Prolyl 4-hydroxylase subunit alpha-1 (P4HA1) in Equus caballus

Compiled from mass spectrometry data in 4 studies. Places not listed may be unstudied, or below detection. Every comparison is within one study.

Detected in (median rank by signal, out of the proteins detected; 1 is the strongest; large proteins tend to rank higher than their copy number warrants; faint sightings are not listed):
• myofibroblasts; no. 260 of 3200 (1 study)
• articular cartilage; no. 1200 of 3000 (1 study)
• common digital extensor tendon; no. 2400 of 3800 (1 study)
• superficial digital flexor tendon; no. 2800 of 4600 (1 study)
• deep digital flexor tendon; no. 2600 of 3900 (1 study)
• right atrium; no. 3100 of 4800 (1 study)